Arabidopsis thaliana GPAT4 (Glycerol-3-phosphate 2-O-acyltransferase 4)

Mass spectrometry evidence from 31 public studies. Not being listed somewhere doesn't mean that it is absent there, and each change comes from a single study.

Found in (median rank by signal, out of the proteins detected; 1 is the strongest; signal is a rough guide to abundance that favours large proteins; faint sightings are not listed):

- leaf epidermis (Arabidopsis thaliana with Fusarium graminearum); no. 440 of 3600 (1 study)
- leaf epidermis; no. 470 of 3700 (1 study)
- rosette; no. 1600 of 4600 (2 studies, 1200 to 2000)
- seedling; no. 2100 of 4500 (10 studies, middle half 1500 to 2300)
- leaf; no. 1800 of 3200 (4 studies, 1300 to 2100)
- shoot; no. 2200 of 4400 (5 studies, 1900 to 4000)
- root; no. 2600 of 6200 (4 studies, 2100 to 4100)
- whole plant; no. 2400 of 4600 (5 studies, 1700 to 6500)

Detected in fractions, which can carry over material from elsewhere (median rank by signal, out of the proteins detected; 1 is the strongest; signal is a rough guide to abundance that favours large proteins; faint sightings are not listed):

- leaf, lipid droplets; no. 16 of 140 (1 study)
- leaf, Golgi apparatus; no. 120 of 730 (1 study)
- inflorescence, nuclei-enriched extract; no. 550 of 3200 (1 study)

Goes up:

- imbibed (48 h) vs after-ripened seeds, monosomal fraction — seeds of Arabidopsis thaliana accession Col-0 — quantified only in Col IM mono (n=3)

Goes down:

- 10 mM KNO3 vs 1 mM KNO3, in Col-0 wild type — roots of 11-day-old Arabidopsis thaliana seedlings — 1.7-fold (n=4)
- 10 mM KNO3 vs 1 mM KNO3, in anac mutant — roots of 11-day-old Arabidopsis thaliana seedlings — 2.2-fold (n=3)
- var1-1 mutant vs wild type, under cold stress at 12 °C — whole Arabidopsis thaliana plants — 14-fold (n=3)
- carbon starvation vs control with carbon, in atg5 knockout — Arabidopsis thaliana plants — 2-fold (n=4)
- nitrogen starvation vs control with nitrogen, in atg7 knockout — Arabidopsis thaliana plants — 2.8-fold (n=4)

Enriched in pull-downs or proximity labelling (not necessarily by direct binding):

- SWP73A-YFP pull-down vs YFP-only control — anti-GFP pull-downs from three-week-old Arabidopsis thaliana plants — 2.5-fold (n=6)